**Mus musculus Mttp (Microsomal triglyceride transfer protein large subunit) [O08601]**

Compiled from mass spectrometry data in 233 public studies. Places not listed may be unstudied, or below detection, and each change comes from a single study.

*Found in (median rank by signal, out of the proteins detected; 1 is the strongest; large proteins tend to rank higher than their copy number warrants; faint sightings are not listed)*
• small intestine epithelium [rank 42 of 4200 (2 studies, 36 to 48)]
• intestinal villus [rank 24 of 1000 (1 study)]
• jejunum [rank 56 of 4500 (4 studies, 9 to 320)]
• intestine [rank 90 of 6000 (4 studies, 12 to 210)]
• small intestine [rank 110 of 5200 (3 studies, 6 to 150)]
• intestinal juice [rank 35 of 360 (1 study)]
• intestinal organoids [rank 130 of 4600 (3 studies, 80 to 230)]
• ileum [rank 110 of 1600 (3 studies, 82 to 250)]
• liver [rank 200 of 4300 (99 studies, middle half 100 to 300)]
• hepatocytes [rank 190 of 3600 (6 studies, 42 to 1200)]
• afferent mesenteric lymph [rank 61 of 330 (1 study)]
• ileum (Mus musculus with Schistosoma mansoni) [rank 160 of 1100 (1 study)]
• efferent mesenteric lymph [rank 95 of 350 (1 study)]
• primary hepatocytes [rank 480 of 4900 (2 studies, 170 to 800)]
• embryo [rank 530 of 5700 (1 study)]
• intestinal smooth muscle [rank 220 of 960 (1 study)]
• intestinal crypt (Paneth cell-enriched) [rank 360 of 1000 (1 study)]
• mini-oocytes [rank 900 of 6000 (1 study)]
• NSC-34 cells [rank 950 of 6300 (1 study)]
• liver sinusoidal endothelial cells [rank 1100 of 6500 (1 study)]
• podocytes [rank 1400 of 7400 (1 study)]
• pancreatic islets [rank 1700 of 7200 (4 studies, 770 to 2400)]
• tenocytes [rank 1600 of 6200 (1 study)]
• subcutaneous adipose tissue [rank 2000 of 8700 (1 study)]
• cortical astrocytes [rank 1800 of 6500 (1 study)]
• cortical GFP-negative cells [rank 1500 of 4700 (1 study)]
• intestinal epithelial cells [rank 1900 of 7300 (1 study)]
• Paneth cells [rank 1700 of 4600 (1 study)]
• liver-recruited macrophages [rank 1700 of 4600 (1 study)]
• sperm [rank 1700 of 4600 (2 studies, 1700 to 1800)]
• full-grown oocytes [rank 1800 of 4200 (1 study)]
• visceral adipose tissue [rank 2600 of 8700 (1 study)]
• astrocytes [rank 2400 of 6800 (2 studies, 1300 to 3500)]
• kidney tubules [rank 2400 of 6100 (2 studies, 2200 to 2500)]
• Y1 cells [rank 1800 of 3400 (1 study)]
• kidney [rank 2200 of 5200 (15 studies, middle half 2000 to 2700)]
• 3T3-L1 adipocytes [rank 1700 of 3000 (1 study)]
• distal colon [rank 2400 of 6000 (1 study)]
• nucleus pulposus [rank 2100 of 4300 (1 study)]
• Paneth cells (Mus musculus with Salmonella enterica) [rank 2200 of 4600 (1 study)]
• spinal cord stem cell cultures [rank 2300 of 4900 (1 study)]
• retina [rank 2500 of 5900 (2 studies, 2400 to 2600)]
• heart [rank 2400 of 5100 (8 studies, middle half 1900 to 2800)]
• fetal liver HSPCs [rank 2000 of 3800 (1 study)]
• cecum [rank 2200 of 4200 (1 study)]
• testis [rank 3000 of 7200 (4 studies, 680 to 4300)]
• striatum [rank 3400 of 8800 (1 study)]
• reprogrammed hepatocytes [rank 2300 of 3800 (1 study)]
• pancreas [rank 3200 of 7400 (2 studies, 2500 to 3900)]
• cortical cultures (Mus musculus with Human alphaherpesvirus 1) [rank 2400 of 4100 (1 study)]
• Neuro-2a cells [rank 3200 of 7200 (2 studies, 2200 to 4200)]
• brown adipose tissue [rank 3400 of 7900 (1 study)]
• MIN6 cells [rank 3500 of 8300 (1 study)]
• IMG microglial cells [rank 3600 of 8300 (1 study)]
• heart left ventricle [rank 2800 of 5000 (1 study)]
• cortical cultures [rank 2600 of 4200 (1 study)]
• epididymal white adipose tissue [rank 3100 of 5900 (2 studies, 2100 to 4100)]
• spleen [rank 3800 of 8800 (2 studies, 1600 to 6000)]
• gonadal adipose tissue [rank 3200 of 6400 (1 study)]
• Hepa 1-6 cells [rank 3200 of 6100 (2 studies, 2800 to 3600)]
• colon epithelial cells [rank 3500 of 7300 (2 studies, 2000 to 5100)]
• embryonic fibroblasts [rank 4000 of 8900 (2 studies, 2900 to 5000)]
• N9 microglia [rank 3300 of 6300 (1 study)]
• CD8+ T cells [rank 3700 of 7700 (2 studies, 3100 to 4300)]
• Th2 cells [rank 3600 of 7100 (1 study)]
• cardiomyocytes [rank 3300 of 5800 (2 studies, 3000 to 3500)]
• gonadal white adipocytes [rank 3800 of 7600 (1 study)]
• round spermatids [rank 3400 of 6100 (2 studies, 3300 to 3500)]
• B16-F10 cells [rank 3800 of 7400 (1 study)]
• brain endothelial cells [rank 3800 of 7200 (1 study)]
• lung [rank 3900 of 7100 (2 studies, 2500 to 5300)]
• spinal cord neural stem cells [rank 3400 of 5400 (1 study)]
• subcutaneous white adipose tissue [rank 3800 of 6100 (3 studies, 3400 to 5300)]
• stomach [rank 4300 of 7700 (3 studies, 4000 to 4500)]
• lung fibroblasts [rank 4300 of 7100 (1 study)]
• forebrain [rank 4600 of 7600 (1 study)]
• large intestine [rank 4700 of 7300 (1 study)]
• hippocampus [rank 4900 of 7900 (2 studies, 4900 to 5000)]
• spermatocytes [rank 4700 of 7000 (1 study)]
• glomeruli [rank 5500 of 9700 (1 study)]
• brain [rank 4900 of 7600 (5 studies, 4000 to 5700)]
• embryo head [rank 4900 of 7400 (1 study)]
• B cells [rank 5100 of 7500 (1 study)]
• spermatogonia [rank 5000 of 7300 (1 study)]

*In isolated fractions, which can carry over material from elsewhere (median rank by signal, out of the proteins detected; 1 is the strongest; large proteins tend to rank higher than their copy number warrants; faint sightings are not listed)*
• primary hepatocytes, insoluble fraction [rank 21 of 2200 (1 study)]
• intestinal organoids, mitochondria [rank 24 of 2700 (1 study)]
• small intestine, extracellular vesicles [rank 29 of 900 (1 study)]
• primary hepatocytes, culture medium [rank 63 of 2900 (1 study)]
• intestine, integral membranes [rank 64 of 1900 (1 study)]
• liver, cytoplasm [rank 140 of 6600 (1 study)]
• liver, post-nuclear supernatant [rank 210 of 3800 (1 study)]
• liver, membranes [rank 250 of 3500 (1 study)]
• liver, mitochondria [rank 200 of 1800 (8 studies, middle half 140 to 250)]
• liver, nuclear extract [rank 460 of 6500 (1 study)]
• liver, extracellular matrix [rank 340 of 2800 (1 study)]
• liver, nucleus [rank 390 of 2800 (1 study)]

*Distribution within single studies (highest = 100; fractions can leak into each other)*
• liver 100, kidney 7, brain 5
• intestinal villus 100, intestinal smooth muscle 15, intestinal crypt (Paneth cell-enriched) 7
• kidney 100
• liver 100, kidney 9, brain 8
• liver 100, small intestine 68, kidney 7, heart 4, down to bone marrow 2
• fractions of 4T1 cells: motile vesicles 100, 2800 g pellet 34, large extracellular vesicles 14, blebbisomes 13, down to small extracellular vesicles 6

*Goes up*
• GATA-2 -77 enhancer mutant vs wild type, in FACS-sorted blood progenitor cells from mice: 1.8-fold (n=3)
• Emc3 knockout vs floxed control, in brown adipose tissue of mice: 2.4-fold (n=3)
• CYLD-deficient vs wild-type, day 4 of reprogramming, in mouse embryonic fibroblasts and early iPSC colonies during reprogramming with Yamanaka factors: 1.7-fold (n=3)
• Ctu1 knockout vs control, both with 50 nM rapamycin, in mouse EPP2 pancreatic cancer cells with doxycycline-induced Cas9: 1.8-fold (n=5)
• 50 nM rapamycin (40 h) vs DMSO in Ctu1 knockout cells, in mouse EPP2 pancreatic cancer cells with doxycycline-induced Cas9: 2.1-fold (n=5)
• 50 nM rapamycin (40 h) vs DMSO in Elp3 knockout cells, in mouse EPP2 pancreatic cancer cells with doxycycline-induced Cas9: 1.9-fold (n=5)
• heterozygous Chchd10 mutant knock-in vs wild type, in heart tissue of mice: 2.9-fold (n=4)
• cardiac-specific Cox10 knockout vs wild type, in heart of young mice: 2.5-fold (n=5)
• CMTR1 conditional knockout (Emx1-Cre) vs wild type, in hippocampus of 10-week-old male mice: 1.6-fold (n=4)
• hymeglusin vs untreated control, in mouse small intestinal organoids grown in culture: 1.5-fold (n=3)
• differentiated enterocyte-like state (Wnt inhibition with IWP-2) vs crypt-like state (Wnt stimulation with CHIR99021), in mini-gut organoids grown from mouse Lgr5+ intestinal stem cells in Matrigel: 11-fold (n=3)
• differentiated enterocyte-like state (Wnt inhibition with IWP-2) vs crypt-like state (Wnt stimulation with CHIR99021), in culture medium of mini-gut organoids grown from mouse Lgr5+ intestinal stem cells: 11-fold (n=2)
• differentiated (Wnt inhibition, IWP-2) vs crypt-like (Wnt stimulation, CHIR99021), in mini-gut organoids grown in Matrigel from mouse Lgr5+ intestinal stem cells: 11-fold (n=3)
• 4 weeks vs 1 week of age, in kidney of C57BL/6J mice: 3.1-fold (n=10)
• Slc33a1 knockout with empty vector vs Slc33a1 cDNA add-back, in Slc33a1 knockout KPK mouse lung cancer cells: 1.5-fold (n=3)
• DEN-induced tumor vs saline-treated liver, in mitochondria isolated from liver of adult C3H/HeJ mice: 2-fold (n=8)
• DEN-induced tumor vs nontumor tissue of DEN-treated mice, in mitochondria isolated from liver of adult C3H/HeJ mice: 1.8-fold (n=9)
• hepatocyte-specific HyD-LIR-Venus expression (Alb-Cre) vs HyD-LIR flox/flox control without Cre, in livers of 5-week-old HyD-LIR flox/flox mice: 2.4-fold
• lanifibranor (30 mg/kg, 21 days) vs vehicle, in liver of female Lal-/- (lysosomal acid lipase-deficient) mice: 2-fold (n=4)
• hepatocyte-specific Atg7 knockout vs control, in cytoplasmic fraction of livers from 3-month-old C57BL/6 mice: 2.7-fold
• hepatocyte Atg7 knockout with p62 S351A vs control, in cytoplasmic fraction of livers from 3-month-old C57BL/6 mice: 2.3-fold
• hepatocyte Atg7 knockout with p62 T352A vs control, in cytoplasmic fraction of livers from 3-month-old C57BL/6 mice: 1.8-fold
• low arginine vs normal arginine medium, both with GCN2iB, in mouse MBEC4 brain microvascular endothelial cells: 1.9-fold (n=3)
• 4F mini-oocytes (day 21) vs in vivo fully grown oocytes, in oocyte-like cells (mini-oocytes) induced in culture from mouse embryonic stem cells vs fully grown oocytes collected from ovaries of mice: 3.4-fold (n=3)
• 8F mini-oocytes (day 21) vs in vivo fully grown oocytes, in oocyte-like cells (mini-oocytes) induced in culture from mouse embryonic stem cells vs fully grown oocytes collected from ovaries of mice: 3.1-fold (n=3)
• round spermatids vs late diplotene spermatocytes, in sorted male germ cells from mouse testis: 1.5-fold (n=3)
• dietary restriction vs ad libitum feeding, in small intestinal crypts of young mice: 1.8-fold (n=4)
• zygotene vs leptotene spermatocytes, in sorted male germ cells from mouse testis: 1.5-fold (n=3)

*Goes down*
• FOXO inhibitor vs none, both with L-carnitine under mTOR inhibitor for 5 days, in single pre-implantation mouse embryos: quantified only in 5 d mTORi + carnitine (n=5)
• Rbm20 knockout vs wild type, in NP-40 soluble fraction of left ventricles of 14-17 week old mice: 2.1-fold (n=4)
• unilateral ureteral obstruction vs sham operation, in kidney of adult mice: quantified only in Sham (n=5)
• MC38 liver metastases vs intact liver, in decellularized and ECM-enriched liver of C57BL/6 mice: 7.4-fold (n=4)
• liver-specific Lonp1 knockout vs wild type, in liver of mice: 1.7-fold (n=3)
• long-acting glucagon analogue vs vehicle, chow diet, in liver of mice: 1.6-fold (n=4)
• Ndufs4 knockout vs non-targeting control, in allograft tumors of mouse melanoma cells grown in C57BL/6 mice: 1.8-fold (n=4)
• postnatal day 10 vs day 5, in oocytes isolated from mouse ovaries: quantified only in P5 (n=6)

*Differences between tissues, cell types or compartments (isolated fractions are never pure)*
• MoVes vs small EVs, in extracellular vesicles from mouse 4T1 breast cancer cells: 19-fold higher (n=3)
• MoVes vs large EVs, in extracellular vesicles from mouse 4T1 breast cancer cells: 6-fold higher (n=3)
• cTECs vs mTECs, in Mus musculus: 1.7-fold lower (n=3)
• crypt region (Paneth cell-enriched) vs villi, in laser-capture microdissected regions of mouse small intestine: 13-fold lower (n=3)
• villi vs crypts, both pair-fed, in Mus musculus: 8-fold higher (n=7)
• kidney vs liver, ZT4, in Mus musculus nuclear extract: 20-fold lower (n=3)
• kidney vs liver, ZT7, in Mus musculus nuclear extract: 15-fold lower (n=3)
• kidney vs liver, ZT10, in Mus musculus nuclear extract: 7.9-fold lower (n=3)
• Lgr5-high cells vs Lgr5-low cells, in Mus musculus: 4.8-fold lower (n=12)
• liver vs brain, in Mus musculus: 19-fold higher (n=2)
• pericentric heterochromatin vs whole nuclei, liver, in Mus musculus liver: quantified only in liver nuclei (n=3)
• liver vs brain, in Mus musculus: 12-fold higher (n=2)
• lung vs kidney, in Mus musculus: quantified only in kidney (n=3)
• lung vs liver, in Mus musculus membranes: 8.4-fold lower (n=3)
• lung vs liver, ZT7, in Mus musculus nuclear extract: 27-fold lower (n=3)
• lung vs liver, ZT10, in Mus musculus nuclear extract: quantified only in Liver ZT10 (n=3)
• epithelial cell-enriched fraction vs whole jejunum tissue, in Mus musculus: 4-fold higher (n=9)